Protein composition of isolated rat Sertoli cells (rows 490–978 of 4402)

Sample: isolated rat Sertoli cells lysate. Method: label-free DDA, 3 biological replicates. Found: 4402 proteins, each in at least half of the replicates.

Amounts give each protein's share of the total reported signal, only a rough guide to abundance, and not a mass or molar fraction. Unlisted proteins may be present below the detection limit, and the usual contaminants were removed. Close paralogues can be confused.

Rank,Gene,Protein name,Share (%)
490,Maoa,Amine oxidase [flavin-containing] A,0.044
491,Cnot1,"CCR4-NOT transcription complex, subunit 1",0.043
492,Ap2a1,"Adaptor protein complex AP-2, alpha 1 subunit (Predicted)",0.043
493,Mtch2,Mitochondrial carrier 2,0.043
494,Slc25a30,Kidney mitochondrial carrier protein 1,0.043
495,Stat3,Signal transducer and activator of transcription 3,0.043
496,Ndufa7,NADH:ubiquinone oxidoreductase subunit A7,0.043
497,Picalm,"Phosphatidylinositol binding clathrin assembly protein, isoform CRA_a",0.043
498,LOC100911422,Nuclear migration protein nudC-like,0.043
499,Asah1,Acid ceramidase,0.043
500,Nutf2,Nuclear transport factor 2,0.043
501,Pgm1,Pgm1 protein,0.043
502,Ywhah,14-3-3 protein eta,0.043
503,Rab5c,"RAB5C, member RAS oncogene family",0.043
504,Scfd1,Sec1 family domain-containing protein 1,0.042
505,Acadl,"Long-chain specific acyl-CoA dehydrogenase, mitochondrial",0.042
506,Ddah1,"N(G),N(G)-dimethylarginine dimethylaminohydrolase 1",0.042
507,LOC100361143,Ribosomal protein L30-like,0.042
508,Ubr4,E3 ubiquitin-protein ligase UBR4,0.042
509,Hadh,"Hydroxyacyl-coenzyme A dehydrogenase, mitochondrial",0.042
510,Ptpa,Serine/threonine-protein phosphatase 2A activator,0.042
511,Rpl23a,Large ribosomal subunit protein uL23,0.042
512,Ranbp2,RAN-binding protein 2,0.042
513,Msn,Moesin,0.042
514,Ap3b1,AP-3 complex subunit beta,0.042
515,Aars1,"Alanine--tRNA ligase, cytoplasmic",0.042
516,Eif3c,Eukaryotic translation initiation factor 3 subunit C,0.042
517,Ywhaq,14-3-3 protein theta,0.041
518,Gns,N-acetylglucosamine-6-sulfatase,0.041
519,Ncl,Nucleolin,0.041
520,Mat2a,S-adenosylmethionine synthase,0.041
521,H1-4,Histone H1.4,0.041
522,Ric8a,Resistance to inhibitors of cholinesterase 8A-like protein,0.041
523,Pcna,Proliferating cell nuclear antigen,0.041
524,Eif3e,Eukaryotic translation initiation factor 3 subunit E,0.041
525,Dpp7,Dipeptidyl peptidase 2,0.041
526,Tnks1bp1,Tankyrase 1-binding protein 1,0.041
527,Srsf3,"RCG61099, isoform CRA_b",0.041
528,Pfas,Uncharacterized protein,0.041
529,Itga3,Integrin alpha 3 variant A,0.04
530,Tcof1,Treacle ribosome biogenesis factor 1,0.04
531,Psmc6,"Proteasome 26S subunit, ATPase 6",0.04
532,Psmc4,26S proteasome regulatory subunit 6B,0.04
533,Prkar1a,cAMP-dependent protein kinase type I-alpha regulatory subunit,0.04
534,Nsfl1c,NSFL1 cofactor p47,0.04
535,Sept11,"Septin 6 (Predicted), isoform CRA_b",0.04
536,Psma2,Proteasome subunit alpha type-2,0.04
537,Fermt2,Fermitin family member 2,0.04
538,Mapre1,Microtubule-associated protein RP/EB family member 1,0.039
539,Arpc2,Arp2/3 complex 34 kDa subunit,0.039
540,Cul3,Cullin-3,0.039
541,Sae1,SUMO-activating enzyme subunit 1,0.039
542,Carmil1,Uncharacterized protein,0.039
543,Gpd2,"Glycerol-3-phosphate dehydrogenase, mitochondrial",0.039
544,Acyp1,Acylphosphatase,0.039
545,Tgm2,Protein-glutamine gamma-glutamyltransferase 2,0.039
546,Cpt1a,"Carnitine O-palmitoyltransferase 1, liver isoform",0.039
547,Mydgf,Myeloid-derived growth factor,0.039
548,Scpep1,Retinoid-inducible serine carboxypeptidase,0.039
549,Vapa,Vesicle-associated membrane protein-associated protein A,0.039
550,Gnai2,Guanine nucleotide-binding protein G(i) subunit alpha-2,0.038
551,Tmpo,"Lamina-associated polypeptide 2, isoform beta",0.038
552,Anxa3,Annexin A3,0.038
553,Asns,Asparagine synthetase [glutamine-hydrolyzing],0.038
554,Aldh18a1,"Aldehyde dehydrogenase 18 family, member A1",0.038
555,Fahd2,Fumarylacetoacetate hydrolase domain-containing protein 2,0.038
556,Ctnna1,"Catenin (Cadherin associated protein), alpha 1",0.038
557,Isyna1,Inositol-3-phosphate synthase 1,0.038
558,Tktl2,Transketolase-like 2,0.038
559,Ube2o,Ubiquitin-conjugating enzyme E2O,0.038
560,Hnrnpk,Heterogeneous nuclear ribonucleoprotein K,0.038
561,Sorbs2,Sorbin and SH3 domain-containing protein 2,0.038
562,Rab18,Ras-related protein Rab-18,0.038
563,Tomm70,Mitochondrial import receptor subunit TOM70,0.038
564,Rpn2,Dolichyl-diphosphooligosaccharide--protein glycosyltransferase subunit 2,0.038
565,Elob,Elongin-B,0.038
566,Gna13,Guanine nucleotide-binding protein subunit alpha-13,0.037
567,Akap12,A-kinase anchor protein 12,0.037
568,Flot1,Flotillin-1,0.037
569,Nt5c2,Cytosolic purine 5'-nucleotidase,0.037
570,Farsb,"Phenylalanyl-tRNA synthetase, beta subunit",0.037
571,Mpi,Mannose-6-phosphate isomerase,0.037
572,Ndufv1,NADH dehydrogenase (Ubiquinone) flavoprotein 1,0.037
573,Igf2r,Insulin-like growth factor 2 receptor,0.037
574,Psma1,Proteasome subunit alpha type-1,0.037
575,Kif4a,Kinesin family member 4A,0.037
576,Pdia5,Protein disulfide-isomerase A5,0.037
577,Clu,Clusterin,0.036
578,Gsn,Gelsolin,0.036
579,Oat,"Ornithine aminotransferase, mitochondrial",0.036
580,Pald1,"Phosphatase domain-containing, paladin 1",0.036
581,Zbed5,Zinc finger BED-type containing 5,0.036
582,Atp1b1,Sodium/potassium-transporting ATPase subunit beta-1,0.036
583,Rps24,40S ribosomal protein S24,0.036
584,Ap1m1,AP-1 complex subunit mu-1,0.036
585,Smc3,Structural maintenance of chromosomes protein,0.036
586,Psmb7,Proteasome subunit beta type-7,0.036
587,Arpc5,Actin-related protein 2/3 complex subunit 5,0.036
588,Psma5,Proteasome subunit alpha type,0.035
589,RGD1560334_predicted,Similar to Myosin light chain 1 slow a (Predicted),0.035
590,Slc25a31,Solute carrier family 25 member 31,0.035
591,Paics,Bifunctional phosphoribosylaminoimidazole carboxylase/phosphoribosylaminoimidazole succinocarboxamide synthetase,0.035
592,Psmb3,Proteasome subunit beta type-3,0.035
593,Dctn1,Dynactin subunit 1,0.035
594,Ctsa,Carboxypeptidase,0.035
595,Ergic1,Endoplasmic reticulum-golgi intermediate compartment 1,0.035
596,Gsta1,Glutathione S-transferase,0.035
597,Stub1,E3 ubiquitin-protein ligase CHIP,0.035
598,Ppid,Peptidyl-prolyl cis-trans isomerase D,0.035
599,Tmed9,Transmembrane emp24 domain-containing protein 9,0.035
600,Myadm,Myeloid-associated differentiation marker,0.035
601,Rab10,"RAB10, member RAS oncogene family",0.035
602,Chchd3,MICOS complex subunit,0.035
603,RGD1306148,Ecm29 proteasome adaptor and scaffold,0.035
604,Coq7,"5-demethoxyubiquinone hydroxylase, mitochondrial",0.035
605,Copg1,Coatomer subunit gamma-1,0.035
606,Pafah1b3,Platelet-activating factor acetylhydrolase IB subunit alpha1,0.034
607,Chtopl1,Chromatin target of PRMT1-like 1,0.034
608,Rad23b,UV excision repair protein RAD23 homolog B,0.034
609,Nectin2,Nectin cell adhesion molecule 2,0.034
610,Hint2,"Histidine triad nucleotide binding protein 2 (Predicted), isoform CRA_a",0.034
611,Nup210,Nuclear pore membrane glycoprotein 210,0.034
612,Slc16a1,Monocarboxylate transporter 1,0.034
613,Lamtor1,Ragulator complex protein LAMTOR1,0.034
614,Ndufs2,"NADH dehydrogenase [ubiquinone] iron-sulfur protein 2, mitochondrial",0.034
615,Ckap5,Cytoskeleton-associated protein 5,0.034
616,Twf1,Twinfilin-1,0.034
617,Prkra,Interferon-inducible double-stranded RNA-dependent protein kinase activator A,0.034
618,Lgmn,Legumain,0.034
619,Ppp1r7,Protein phosphatase 1 regulatory subunit 7,0.033
620,Pcyox1,Prenylcysteine oxidase 1,0.033
621,Marc2,Mitochondrial amidoxime reducing component 2,0.033
622,Sfpq,Splicing factor proline/glutamine rich (Polypyrimidine tract binding protein associated),0.033
623,Flot2,"Flotillin 2, isoform CRA_d",0.033
624,Ftl1,Ferritin light chain 1,0.033
625,Hist1h1c,Histone cluster 1 H1 family member c,0.033
626,Eif4a1,Eukaryotic translation initiation factor 4A1,0.033
627,Pygb,"Alpha-1,4 glucan phosphorylase",0.033
628,Get3,ATPase Get3,0.033
629,Tomm34,Mitochondrial import receptor subunit TOM34,0.033
630,Gbf1,Golgi brefeldin A-resistant guanine nucleotide exchange factor 1,0.033
631,Rps27a,"RCG23287, isoform CRA_a",0.033
632,Acadvl,"Acyl-Coenzyme A dehydrogenase, very long chain",0.033
633,Apmap,Adipocyte plasma membrane-associated protein,0.033
634,Abat,"4-aminobutyrate aminotransferase, mitochondrial",0.032
635,Psmd14,"Proteasome (Prosome, macropain) 26S subunit, non-ATPase, 14",0.032
636,Armt1,Damage-control phosphatase ARMT1,0.032
637,Ndufv2,"NADH dehydrogenase [ubiquinone] flavoprotein 2, mitochondrial",0.032
638,Psmd5,"Proteasome (Prosome, macropain) 26S subunit, non-ATPase, 5 (Predicted), isoform CRA_a",0.032
639,Gdi1,Rab GDP dissociation inhibitor alpha,0.032
640,Pafah1b2,Platelet-activating factor acetylhydrolase IB subunit alpha2,0.032
641,Hsd17b12,Very-long-chain 3-oxoacyl-CoA reductase,0.032
642,Pepd,Xaa-Pro dipeptidase,0.032
643,Klc2,Kinesin light chain 2,0.032
644,Eif3a,Eukaryotic translation initiation factor 3 subunit A,0.032
645,Cops4,COP9 signalosome complex subunit 4,0.032
646,Aldh7a1,Alpha-aminoadipic semialdehyde dehydrogenase,0.032
647,Pfkp,ATP-dependent 6-phosphofructokinase,0.032
648,Uso1,General vesicular transport factor p115,0.032
649,Clic1,Chloride intracellular channel protein 1,0.031
650,Acsl6,Long-chain-fatty-acid--CoA ligase 6,0.031
651,Etfdh,"Electron transfer flavoprotein-ubiquinone oxidoreductase, mitochondrial",0.031
652,Cacybp,Calcyclin-binding protein,0.031
653,Rpl36,60S ribosomal protein L36,0.031
654,Pcm1,Pericentriolar material 1,0.031
655,Ndufa4,NADH:ubiquinone oxidoreductase subunit A4,0.031
656,Snx2,Sorting nexin 2,0.031
657,Mat2b,Methionine adenosyltransferase 2 subunit beta,0.031
658,Dnaaf1,Dynein axonemal assembly factor 1,0.031
659,RGD1561310,Uncharacterized protein,0.031
660,Tmed4,"Transmembrane emp24 protein transport domain containing 4 (Predicted), isoform CRA_a",0.031
661,Tor1aip1,Torsin-1A-interacting protein 1,0.031
662,Serpinh1,Serpin H1,0.031
663,Hsdl1,Inactive hydroxysteroid dehydrogenase-like protein 1,0.031
664,Impa1,Inositol monophosphatase 1,0.031
665,Copg2,Coatomer subunit gamma,0.03
666,Asrgl1,Isoaspartyl peptidase/L-asparaginase,0.03
667,Slc25a5,ADP/ATP translocase 2,0.03
668,Ap2a2,AP-2 complex subunit alpha-2,0.03
669,Gba,Glucosylceramidase,0.03
670,Cenpv,Centromere protein V,0.03
671,Ncstn,Ncstn protein,0.03
672,Gart,Trifunctional purine biosynthetic protein adenosine-3,0.03
673,Armc10,Armadillo repeat-containing protein 10,0.03
674,Pabpc1,Polyadenylate-binding protein 1,0.03
675,Gla,"Galactosidase, alpha",0.03
676,Slc25a20,Mitochondrial carnitine/acylcarnitine carrier protein,0.03
677,Slc3a2,4F2 cell-surface antigen heavy chain,0.03
678,Wars,"Tryptophan--tRNA ligase, cytoplasmic",0.03
679,Anp32b,Acidic leucine-rich nuclear phosphoprotein 32 family member B,0.03
680,Aco1,Aconitate hydratase,0.03
681,LOC298795,Similar to 14-3-3 protein sigma,0.03
682,Clasp2,CLIP-associating protein 2,0.03
683,Tmem43,Transmembrane protein 43,0.03
684,Crat,Carnitine O-acetyltransferase,0.03
685,Lypla1,Acyl-protein thioesterase 1,0.03
686,Hsd17b11,Estradiol 17-beta-dehydrogenase 11,0.03
687,Matr3,Matrin-3,0.029
688,Glod4,Glyoxalase domain-containing protein 4,0.029
689,Usp9x,"Ubiquitin-specific peptidase 9, X-linked",0.029
690,Pgrmc2,Membrane-associated progesterone receptor component 2,0.029
691,Eci2,Enoyl-CoA delta isomerase 2,0.029
692,Scrib,Scribbled planar cell polarity protein,0.029
693,Pc,"Pyruvate carboxylase, mitochondrial",0.029
694,Lpp,Lipoma-preferred partner homolog,0.029
695,Fam136a,Protein FAM136A,0.029
696,Prkar2a,cAMP-dependent protein kinase type II-alpha regulatory subunit,0.029
697,Atp6v0c,V-type proton ATPase 16 kDa proteolipid subunit c,0.029
698,Srp54,Signal recognition particle subunit SRP54,0.029
699,Ndufab1,Acyl carrier protein,0.029
700,Nucb1,Nucleobindin-1,0.028
701,Glb1,Beta-galactosidase,0.028
702,Reep6,Receptor expression-enhancing protein 6,0.028
703,Lta4h,Leukotriene A-4 hydrolase,0.028
704,Gamt,Guanidinoacetate N-methyltransferase,0.028
705,F11r,Junctional adhesion molecule A,0.028
706,Ift122,Intraflagellar transport 122,0.028
707,Map1lc3b2,Microtubule-associated protein 1 light chain 3 beta 2,0.028
708,Col12a1,Collagen alpha-1(XII) chain,0.028
709,Rpl3,Large ribosomal subunit protein uL3,0.028
710,S100a11,Protein S100-A11,0.028
711,Ufl1,E3 UFM1-protein ligase 1,0.028
712,Mcam,Cell surface glycoprotein MUC18,0.028
713,Dcakd,Dephospho-CoA kinase domain-containing protein,0.028
714,Smpdl3b,"Sphingomyelin phosphodiesterase, acid-like 3B",0.028
715,Huwe1,E3 ubiquitin-protein ligase HUWE1,0.028
716,Ipo4,Importin 4,0.028
717,Rpl12,"RCG45615, isoform CRA_a",0.028
718,Ptpn1,Tyrosine-protein phosphatase non-receptor type 1,0.028
719,Nup205,Nucleoporin 205,0.028
720,Fkbp4,Peptidyl-prolyl cis-trans isomerase FKBP4,0.028
721,Hspb1,Heat shock 27kDa protein 1,0.028
722,Golgb1,Golgin B1,0.028
723,Naca,Nascent polypeptide-associated complex alpha subunit,0.028
724,Arsb,Arylsulfatase B,0.027
725,Cdipt,CDP-diacylglycerol--inositol 3-phosphatidyltransferase,0.027
726,Hnrnpu,Heterogeneous nuclear ribonucleoprotein U,0.027
727,Cfl2,Cofilin 2,0.027
728,Usp47,Ubiquitin-specific peptidase 47,0.027
729,Dpp3,Dipeptidyl peptidase 3,0.027
730,Vsig1,V-set and immunoglobulin domain-containing protein 1,0.027
731,Itgav,Integrin subunit alpha V,0.027
732,Acadm,"Medium-chain specific acyl-CoA dehydrogenase, mitochondrial",0.027
733,Hars,Dead end homolog 1 (Zebrafish),0.027
734,Cul5,Cullin 5,0.027
735,Acads,"Short-chain specific acyl-CoA dehydrogenase, mitochondrial",0.027
736,Cbwd1,COBW domain-containing protein 1,0.027
737,Sdsl,Serine dehydratase-like,0.027
738,Ndufs7,NADH dehydrogenase (Ubiquinone) Fe-S protein 7,0.027
739,Map4,Microtubule-associated protein,0.027
740,Pgd,"6-phosphogluconate dehydrogenase, decarboxylating",0.027
741,Lgals1,Galectin-1,0.027
742,Spg11,"SPG11, spatacsin vesicle-trafficking-associated",0.027
743,Naga,Alpha-N-acetylgalactosaminidase,0.026
744,Cyfip1,Cytoplasmic FMR1 interacting protein 1 (Predicted),0.026
745,Mta2,"Metastasis-associated 1 family, member 2",0.026
746,Eif5,Eukaryotic translation initiation factor 5,0.026
747,Nomo1,Nodal modulator 1,0.026
748,Agpat4,1-acyl-sn-glycerol-3-phosphate acyltransferase delta,0.026
749,Tjp2,Tight junction protein 2,0.026
750,Eif3h,Eukaryotic translation initiation factor 3 subunit H,0.026
751,Dbi,Acyl-CoA-binding protein,0.026
752,LOC102553386,SUMO-conjugating enzyme,0.026
753,Vnn1,Vanin 1,0.026
754,Ktn1,Kinectin 1,0.026
755,Rab15,Ras-related protein Rab-15,0.026
756,Txndc5,Thioredoxin domain-containing protein 5,0.026
757,Pgam5,"Serine/threonine-protein phosphatase PGAM5, mitochondrial",0.026
758,Adk,Adenosine kinase,0.026
759,Piwil1,Piwi like homolog 1 (Drosophila) (Predicted),0.026
760,Glrx3,Glutaredoxin-3,0.026
761,Pxn,Paxillin,0.026
762,Vwa5a,von Willebrand factor A domain-containing protein 5A,0.026
763,Nampt,Nicotinamide phosphoribosyltransferase,0.026
764,Jup,Junction plakoglobin,0.025
765,Eif3f,Eukaryotic translation initiation factor 3 subunit F,0.025
766,Nmt1,Glycylpeptide N-tetradecanoyltransferase 1,0.025
767,Cadm1,Cell adhesion molecule 1,0.025
768,Kyat3,Kynurenine--oxoglutarate transaminase 3,0.025
769,Gmfb,Glia maturation factor beta,0.025
770,Mccc2,"Methylcrotonoyl-CoA carboxylase beta chain, mitochondrial",0.025
771,ND5,NADH-ubiquinone oxidoreductase chain 5,0.025
772,RGD1564380,CD177 antigen-like,0.025
773,Wnk3,WNK lysine deficient protein kinase 3,0.025
774,LOC100911881,Chitinase domain-containing protein 1,0.025
775,Ppp1ca,Serine/threonine-protein phosphatase PP1-alpha catalytic subunit,0.025
776,Abce1,ATP-binding cassette subfamily E member 1,0.025
777,Txndc12,Txndc12 protein,0.025
778,Hk1,Hexokinase-1,0.025
779,Itga1,Integrin alpha-1,0.025
780,Pi4k2a,Phosphatidylinositol 4-kinase type 2-alpha,0.025
781,Mfge8,Lactadherin,0.025
782,Tars,"Threonine--tRNA ligase, cytoplasmic",0.025
783,Atxn10,Ataxin-10,0.025
784,Ppfia1,PTPRF-interacting protein alpha 1,0.025
785,Usp7,Ubiquitin carboxyl-terminal hydrolase 7,0.025
786,Cisd3,CDGSH iron sulfur domain 3,0.025
787,Man2a1,Alpha-mannosidase 2,0.025
788,Pla2g7,Phospholipase A2 group VII,0.025
789,Pgp,Glycerol-3-phosphate phosphatase,0.025
790,Ufd1,Ubiquitin recognition factor in ER-associated degradation protein 1,0.025
791,Vps13a,Vacuolar protein sorting 13A,0.024
792,Qdpr,Dihydropteridine reductase,0.024
793,Ranbp3,RAN-binding protein 3,0.024
794,Hmox2,Heme oxygenase 2,0.024
795,Timm50,"RCG54610, isoform CRA_a",0.024
796,Csrp1,Cysteine and glycine-rich protein 1,0.024
797,Mavs,Mitochondrial antiviral-signaling protein,0.024
798,Snx3,Sorting nexin-3,0.024
799,Prpf8,"Pre-mRNA processing factor 8, isoform CRA_a",0.024
800,Ndufb10,NADH:ubiquinone oxidoreductase subunit B10,0.024
801,Grpel1,GrpE protein homolog,0.024
802,Gps1,COP9 signalosome complex subunit 1,0.024
803,Etf1,Eukaryotic peptide chain release factor subunit 1,0.024
804,Ndufa2,NADH dehydrogenase [ubiquinone] 1 alpha subcomplex subunit 2,0.024
805,Rpl35,Large ribosomal subunit protein uL29,0.024
806,Sugt1,Protein SGT1 homolog,0.024
807,Dbnl,Drebrin-like protein,0.024
808,Gstk1,Glutathione S-transferase kappa,0.024
809,Fis1,Mitochondrial fission 1 protein,0.024
810,Nrdc,Uncharacterized protein,0.024
811,Svil,Supervillin,0.024
812,Crym,Ketimine reductase mu-crystallin,0.024
813,Pacs1,Phosphofurin acidic cluster sorting protein 1,0.024
814,Cd63,Tetraspanin,0.024
815,Anp32a,Acidic leucine-rich nuclear phosphoprotein 32 family member A,0.024
816,Lamb1,Laminin subunit beta 1,0.024
817,Cecr5,"Cat eye syndrome chromosome region, candidate 5 homolog (Human) (Predicted)",0.024
818,Cd47,Leukocyte surface antigen CD47,0.023
819,Uchl3,Ubiquitin carboxyl-terminal hydrolase,0.023
820,H2bc1,Histone H2B type 1-A,0.023
821,Dek,Protein DEK,0.023
822,Timm44,Mitochondrial import inner membrane translocase subunit TIM44,0.023
823,Pdhx,Dihydrolipoamide acetyltransferase component of pyruvate dehydrogenase complex,0.023
824,Hrsp12,Ribonuclease UK114,0.023
825,Scamp1,Secretory carrier-associated membrane protein,0.023
826,Rpl11,Large ribosomal subunit protein uL5,0.023
827,Ddx19a,DEAD (Asp-Glu-Ala-Asp) box polypeptide 19a,0.023
828,Adh5,Alcohol dehydrogenase class-3,0.023
829,Ace,Angiotensin-converting enzyme,0.023
830,Pitrm1,Pitrilysin metallopeptidase 1,0.023
831,Dync1li1,Cytoplasmic dynein 1 light intermediate chain 1,0.023
832,Tns1,Tensin 1,0.023
833,Poldip3,DNA polymerase delta-interacting protein 3,0.023
834,Dync1li2,Cytoplasmic dynein 1 light intermediate chain 2,0.023
835,Nap1l4,Nucleosome assembly protein 1-like 4,0.023
836,Atp2b1,Plasma membrane calcium-transporting ATPase 1,0.023
837,Fkbp2,Peptidylprolyl isomerase,0.023
838,Pdlim4,PDZ and LIM domain protein 4,0.023
839,Snx1,Sorting nexin-1,0.023
840,LOC100912618,Ubiquitin-conjugating enzyme E2 variant 1-like,0.023
841,Ctnnd1,"Catenin (Cadherin associated protein), delta 1 (Predicted), isoform CRA_a",0.023
842,Myo1b,Unconventional myosin-Ib,0.022
843,Sf3b3,"Splicing factor 3b, subunit 3",0.022
844,Dhx9,DEAH (Asp-Glu-Ala-His) box polypeptide 9 (Predicted),0.022
845,G6pdx,Glucose-6-phosphate 1-dehydrogenase,0.022
846,Utrn,Utrophin,0.022
847,Bsg,Basigin,0.022
848,Coq8a,"Atypical kinase COQ8A, mitochondrial",0.022
849,Pmpcb,Mitochondrial-processing peptidase subunit beta,0.022
850,Psmd6,"Proteasome (Prosome, macropain) 26S subunit, non-ATPase, 6",0.022
851,Stoml2,"Stomatin-like protein 2, mitochondrial",0.022
852,Bzw1,Basic leucine zipper and W2 domain-containing protein 1,0.022
853,Neu1,Sialidase-1,0.022
854,Akr7a2,Aflatoxin B1 aldehyde reductase member 2,0.022
855,Arpc1b,Actin-related protein 2/3 complex subunit 1B,0.022
856,Mrps36,Mitochondrial ribosomal protein S36,0.022
857,Pdcd10,Programmed cell death protein 10,0.022
858,Sypl1,Synaptophysin-like 1,0.022
859,Coro1b,Coronin,0.022
860,Aimp1,Aminoacyl tRNA synthetase complex-interacting multifunctional protein 1,0.022
861,Dbt,Dihydrolipoamide acetyltransferase component of pyruvate dehydrogenase complex,0.021
862,Art3,NAD(P)(+)--arginine ADP-ribosyltransferase,0.021
863,Ptma,Prothymosin alpha,0.021
864,Dhcr7,7-dehydrocholesterol reductase,0.021
865,Hagh,Hydroxyacyl glutathione hydrolase,0.021
866,Bicd2,BICD cargo adaptor 2,0.021
867,Plod2,"Procollagen-lysine,2-oxoglutarate 5-dioxygenase 2",0.021
868,Arse,Arylsulfatase E,0.021
869,Ssr4,Translocon-associated protein subunit delta,0.021
870,Dad1,Dolichyl-diphosphooligosaccharide--protein glycosyltransferase subunit DAD1,0.021
871,Stk31,Serine threonine kinase 31,0.021
872,Rpl14,60S ribosomal protein L14,0.021
873,Nckap1,Nck-associated protein 1,0.021
874,Naxe,NAD(P)H-hydrate epimerase,0.021
875,Rtn3,Reticulon,0.021
876,Itpa,Inosine triphosphate pyrophosphatase,0.02
877,Ptpn23,Tyrosine-protein phosphatase non-receptor type 23,0.02
878,Gfm1,"Elongation factor G, mitochondrial",0.02
879,Wnk1,Serine/threonine-protein kinase WNK1,0.02
880,Afg3l2,AFG3-like matrix AAA peptidase subunit 2,0.02
881,Ppm1b,Ppm1b protein,0.02
882,Nmt2,Glycylpeptide N-tetradecanoyltransferase,0.02
883,Nckipsd,NCK-interacting protein with SH3 domain,0.02
884,Mtor,Serine/threonine-protein kinase mTOR,0.02
885,Sycp3,Synaptonemal complex protein 3,0.02
886,Cul1,Cul1 protein,0.02
887,Plaa,Phospholipase A-2-activating protein,0.02
888,Pdcd5,Programmed cell death protein 5-like,0.02
889,Ube2k,"Huntingtin interacting protein 2 (Predicted), isoform CRA_a",0.02
890,Ppp1r12a,Protein phosphatase 1 regulatory subunit,0.02
891,Arl8b,ADP-ribosylation factor-like protein 8B,0.02
892,Akap13,A-kinase anchor protein 13,0.02
893,Rpl34,60S ribosomal protein L34,0.02
894,Ola1,Obg-like ATPase 1,0.02
895,Cog4,Component of oligomeric golgi complex 4,0.02
896,Add1,"Adducin 1 (Alpha), isoform CRA_b",0.02
897,Sgpl1,Sphingosine-1-phosphate lyase 1,0.02
898,Rab3gap2,Rab3 GTPase-activating protein non-catalytic subunit,0.02
899,Arpc5l,Actin-related protein 2/3 complex subunit 5-like protein,0.02
900,Hmgn5,High mobility group nucleosome-binding domain-containing protein 5,0.02
901,Dst,Dystonin,0.02
902,Sec61b,Protein transport protein Sec61 subunit beta,0.02
903,Bcap31,B-cell receptor-associated protein 31,0.02
904,Mme,Neprilysin,0.02
905,Dnajc3,DnaJ homolog subfamily C member 3,0.02
906,Lsr,Lipolysis-stimulated lipoprotein receptor,0.02
907,Pck2,Pck2 protein,0.02
908,Snx6,Sorting nexin,0.02
909,Tmco1,Calcium load-activated calcium channel,0.02
910,Cops3,COP9 signalosome complex subunit 3,0.02
911,Lancl2,LanC lantibiotic synthetase component C-like 2 (Bacterial),0.019
912,Aprt,Adenine phosphoribosyltransferase,0.019
913,Tsn,Translin,0.019
914,Tubb2a,Tubulin beta-2A chain,0.019
915,Lztfl1,Leucine zipper transcription factor-like protein 1,0.019
916,Rbp1,Retinol-binding protein 1,0.019
917,Myo6,Myosin VI,0.019
918,Stk24,Serine/threonine-protein kinase 24,0.019
919,Gorasp2,Golgi reassembly stacking protein 2,0.019
920,Actr10,ARP10 actin-related protein 10 homolog (S. cerevisiae),0.019
921,Dnajc11,"DnaJ (Hsp40) homolog, subfamily C, member 11",0.019
922,A0A0G2K5A4,Uncharacterized protein,0.019
923,Spcs2,Signal peptidase complex subunit 2,0.019
924,Armcx3,Armadillo repeat-containing X-linked protein 3,0.019
925,Pkm,Pyruvate kinase PKM,0.019
926,Spr,Sepiapterin reductase,0.019
927,Apool,MICOS complex subunit,0.019
928,Khsrp,Far upstream element-binding protein 2,0.019
929,Kpna2,Importin subunit alpha,0.019
930,Ccar1,Cell division cycle and apoptosis regulator 1,0.019
931,RGD1561590,"RCG23529, isoform CRA_a",0.019
932,Spryd4,SPRY domain-containing protein 4,0.019
933,Lasp1,LIM and SH3 domain protein 1,0.019
934,Gpx4,Glutathione peroxidase,0.019
935,LOC100910068,Lymphocyte antigen 6K-like,0.019
936,Rnpep,Arginyl aminopeptidase (Aminopeptidase B),0.019
937,Dnm2,Dynamin-2,0.019
938,Slc25a10,Mitochondrial dicarboxylate carrier,0.019
939,Parp14,Poly [ADP-ribose] polymerase,0.019
940,Pnp,Purine nucleoside phosphorylase,0.018
941,Nsf,Vesicle-fusing ATPase,0.018
942,Btaf1,B-TFIID TATA-box-binding protein-associated factor 1,0.018
943,Fryl,FRY-like transcription coactivator,0.018
944,Nae1,NEDD8-activating enzyme E1 regulatory subunit,0.018
945,Ece1,Endothelin-converting enzyme 1,0.018
946,Ppp4r1,Serine/threonine-protein phosphatase 4 regulatory subunit 1,0.018
947,Ddt,D-dopachrome tautomerase,0.018
948,Tomm40,Mitochondrial import receptor subunit TOM40 homolog,0.018
949,Psme2,Proteasome activator complex subunit 2,0.018
950,Abhd6,Monoacylglycerol lipase ABHD6,0.018
951,Sh3bgrl3,SH3 domain-binding glutamic acid-rich-like protein 3,0.018
952,Col3a1,Collagen alpha-1(III) chain,0.018
953,Naa15,"N(alpha)-acetyltransferase 15, NatA auxiliary subunit",0.018
954,Eif6,Eukaryotic translation initiation factor 6,0.018
955,Sec61a1,Protein transport protein Sec61 subunit alpha isoform 1,0.018
956,Pgam2,Phosphoglycerate mutase 2,0.018
957,Atp6v1e1,"ATPase, H+ transporting, V1 subunit E isoform 1, isoform CRA_a",0.018
958,Lyplal1,Lysophospholipase-like 1,0.018
959,Sh3glb1,Endophilin-B1,0.018
960,Txnl1,Thioredoxin-like protein 1,0.018
961,Comt,Catechol O-methyltransferase,0.018
962,Gsto1,Glutathione S-transferase omega 1,0.018
963,Ap3d1,"Adaptor-related protein complex 3, delta 1 subunit",0.018
964,Myl6,Myosin light polypeptide 6,0.018
965,Ubxn4,UBX domain-containing protein 4,0.018
966,Cstb,Cystatin-B,0.018
967,Eif2s1,Eukaryotic translation initiation factor 2 subunit 1,0.018
968,Gbas,Glioblastoma amplified sequence,0.018
969,Ankfy1,Ankyrin repeat and FYVE domain-containing 1,0.018
970,Pcca,"Propionyl-CoA carboxylase alpha chain, mitochondrial",0.018
971,Mpst,3-mercaptopyruvate sulfurtransferase,0.018
972,Fyco1,FYVE and coiled-coil domain containing 1 (Predicted),0.018
973,Letm1,Mitochondrial proton/calcium exchanger protein,0.018
974,Cr1l,Complement component receptor 1-like protein,0.018
975,Fech,Ferrochelatase,0.018
976,Flii,"FLII, actin-remodeling protein",0.018
977,Ndufa5,NADH dehydrogenase [ubiquinone] 1 alpha subcomplex subunit 5,0.017
978,Ywhag,14-3-3 protein gamma,0.017